# NACHT, LRR and PYD domains-containing protein 10 (Nlrp10), Mus musculus

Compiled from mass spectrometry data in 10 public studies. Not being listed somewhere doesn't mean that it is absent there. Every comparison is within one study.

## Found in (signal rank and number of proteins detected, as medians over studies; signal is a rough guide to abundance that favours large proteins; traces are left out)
  saliva | #1500 of 2700 (1 study)
  paw skin | #2800 of 6900 (2 studies, 2700 to 2900)
  bone marrow-derived macrophages | #2600 of 5800 (2 studies)
  immortalized bone marrow-derived macrophages | #3100 of 6300 (1 study)
  RAW264.7 cells | #3800 of 6200 (1 study)

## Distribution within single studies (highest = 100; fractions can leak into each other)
  paw skin 100

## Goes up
  Compound 27 Elovl1 inhibitor (5 days) vs vehicle — cytoplasmic fraction of bone marrow cells from INR leukemic mice co-cultured with bone marrow endothelial cells — 2.2-fold (n=3)
  day 3 vs day 0 of reprogramming, wild-type — mouse embryonic fibroblasts and early iPSC colonies during reprogramming with Yamanaka factors — quantified only in WT day 3 (n=3)
  cligosiban vs vehicle gel, both with imiquimod — back skin of adult mice — 1.5-fold (n=6)

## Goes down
  CYLD-deficient vs wild-type, day 3 of reprogramming — mouse embryonic fibroblasts and early iPSC colonies during reprogramming with Yamanaka factors — quantified only in WT day 3 (n=3)
  CYLD-deficient vs wild-type, day 4 of reprogramming — mouse embryonic fibroblasts and early iPSC colonies during reprogramming with Yamanaka factors — quantified only in WT day 4 (n=3)
  LPS (24 h) vs untreated, in wild type cells — immortalized adult-derived mouse microglial (IMG) cells — 1.9-fold (n=3)
  LPS vs untreated, in ROSA control knockout cells — RAW264.7-Dox-Cas9 mouse macrophage cells with Cas9 induced by doxycycline — 1.8-fold (n=3)